== Gtf2h4 – General transcription factor IIH subunit 4, Mus musculus [O70422] ==

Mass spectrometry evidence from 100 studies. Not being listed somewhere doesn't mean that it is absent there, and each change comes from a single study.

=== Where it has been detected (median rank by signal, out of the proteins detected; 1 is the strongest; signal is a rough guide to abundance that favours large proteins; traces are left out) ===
- Hoxb8 progenitor cells; #1600 of 4800 (1 study)
- Hepa 1-6 cells; #1900 of 6100 (2 studies, 1600 to 2100)
- B16-F10 cells; #2200 of 7400 (1 study)
- round spermatids; #2200 of 6100 (2 studies, 1700 to 2600)
- spermatogonia; #2400 of 7300 (1 study)
- spermatocytes; #2400 of 7000 (1 study)
- Th17 cells; #2200 of 6000 (1 study)
- Th2 cells; #2600 of 7200 (1 study)
- kidney glomerulus; #3200 of 8800 (1 study)
- γδT17 cells; #2800 of 6100 (1 study)
- IMG microglial cells; #3400 of 7700 (2 studies, 2700 to 4100)
- activated B cells; #3400 of 7800 (2 studies, 3100 to 3700)
- embryonic stem cells; #3300 of 7200 (7 studies, 2400 to 3600)
- B cells; #3200 of 6800 (2 studies, 2500 to 4000)
- testis; #3200 of 6600 (6 studies, 2500 to 3600)
- liver; #3300 of 6500 (6 studies, 770 to 7200)
- cortical neurons; #3400 of 6900 (1 study)
- hematopoietic progenitor cells; #3500 of 6600 (1 study)
- hepatoma cells; #4000 of 8600 (1 study)
- forebrain excitatory neurons; #3000 of 4700 (1 study)
- lymph node T cells; #3700 of 7000 (1 study)
- embryo head; #3800 of 7400 (1 study)
- MIN6 cells; #4100 of 8300 (1 study)
- marginal zone B cells; #3200 of 4900 (1 study)
- splenic marginal zone B cells; #3200 of 4900 (1 study)
- colon epithelial cells; #4000 of 7700 (1 study)
- gastruloids; #3200 of 5000 (1 study)
- BV-2 cells; #3800 of 7100 (2 studies, 3600 to 4000)
- embryonic fibroblasts; #4200 of 7700 (7 studies, 2000 to 5200)
- cytotoxic T cells; #3900 of 6800 (3 studies, 3100 to 4000)
- blood myeloid cells; #3700 of 6000 (1 study)
- spinal cord stem cell cultures; #4300 of 7700 (1 study)
- fibroblasts; #4500 of 7900 (1 study)
- T cells; #4200 of 6800 (2 studies, 4000 to 4500)
- distal colon; #4000 of 6000 (1 study)
- ileum; #4100 of 6100 (1 study)
- CD8+ T cells; #4300 of 6900 (8 studies, middle half 4000 to 4500)
- CD4+ T cells; #4500 of 7400 (3 studies, 4000 to 4800)
- LM3 cells; #4000 of 5800 (1 study)
- pluripotent stem cells; #4400 of 7000 (1 study)
- intestinal epithelial cells; #4500 of 7300 (1 study)
- kidney; #4600 of 7400 (3 studies, 1200 to 7300)
- colon epithelium (Mus musculus with Citrobacter rodentium); #4300 of 6300 (1 study)
- hepatocytes; #4800 of 7700 (2 studies, 4200 to 5400)
- microglia; #4700 of 7200 (2 studies, 4300 to 5100)
- NIH-3T3 cells; #4600 of 6800 (1 study)
- ML-1 cells; #4700 of 7000 (1 study)
- podocytes; #4800 of 7400 (1 study)
- spleen; #5100 of 8300 (3 studies, 4100 to 5600)
- anterior presomitic mesoderm; #5200 of 7800 (1 study)
- somites; #5200 of 7800 (1 study)
- mammary xenograft tumor (Homo sapiens with Mus musculus); #5300 of 8100 (1 study)
- spinal cord macrophages; #5500 of 8400 (1 study)
- blood progenitor cells; #5700 of 8300 (1 study)
- lung; #6000 of 8800 (2 studies, 5800 to 6100)
- cerebral cortex; #5900 of 8600 (1 study)

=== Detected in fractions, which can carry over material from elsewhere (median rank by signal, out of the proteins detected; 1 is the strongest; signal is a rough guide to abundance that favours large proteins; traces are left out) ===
- pachytene/diplotene/diakinesis spermatocytes, chromatin; #580 of 2000 (1 study)
- embryonic stem cells, nucleus; #2000 of 6700 (1 study)

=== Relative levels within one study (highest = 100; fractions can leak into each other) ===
- blastocyst 100, morula 56, 8-cell embryo 38, 4-cell embryo 9
- BV-2 cells 100, microglia 51, cultured microglia 6
- fractions of neural stem cells: nucleus 100, whole 44, cytosol 39

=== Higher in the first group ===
- mouse oocytes and preimplantation embryos | 8-cell embryo vs 4-cell embryo | 4.4-fold (n=3)
- primary B cells from mouse lymph nodes, activated in culture | LPS + IL-4 stimulation vs naive | 1.6-fold (n=3)
- B cells purified from lymph nodes of adult C57BL/6 mice | anti-IgM + anti-CD40 (40 h) vs naive | 1.5-fold (n=3)
- B cells purified from lymph nodes of adult C57BL/6 mice | anti-IgM + anti-CD40 + IL-4 (40 h) vs naive | 1.5-fold (n=3)
- mouse E14Tg2a embryonic stem cells | serum/LIF steady state vs 2iL ground state | 1.7-fold (n=3)
- liver of adult male mice | fast food-mimicking diet vs low-fat diet, both at 22 °C for 24 weeks | 1.7-fold (n=6)
- quiescent primary lung fibroblasts from mice, grown to confluence in culture | 32 °C vs 37 °C, both in 350 mOsm/l medium | 1.3-fold (n=2)

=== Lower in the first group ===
- neutrophils differentiated from mouse Hoxb8 cells for 4 days vs mouse Hoxb8 cell-derived progenitors, before differentiation | day 4 neutrophils vs day 0 progenitors, control cells | 1.6-fold (n=3)
- cultured primary mouse mast cells | IL-4 vs untreated | 2.7-fold (n=4)
- cultured primary mouse mast cells | IgE and IL-4 vs untreated | 3.3-fold (n=4)
- cultured primary mouse mast cells | IgE and IL-33 vs untreated | 1.6-fold (n=4)
- cultured primary mouse mast cells | IL-4 and IL-33 vs untreated | 2.1-fold (n=4)
- cultured primary mouse mast cells | IgE, IL-4 and IL-33 vs untreated | 1.7-fold (n=4)

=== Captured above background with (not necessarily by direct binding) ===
- nucleic acid affinity pull-downs from lysates of mouse RAW 264.7 macrophages | 5' triphosphate ssRNA vs 5' hydroxyl ssRNA | quantified only in ssRNA-PPP (n=4)

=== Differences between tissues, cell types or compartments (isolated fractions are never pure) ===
- mouse neural stem cells | nucleus vs whole cell input | 2.3-fold higher (n=4)
- mouse neural stem cells | nucleus vs cytosol | 2.5-fold higher (n=4)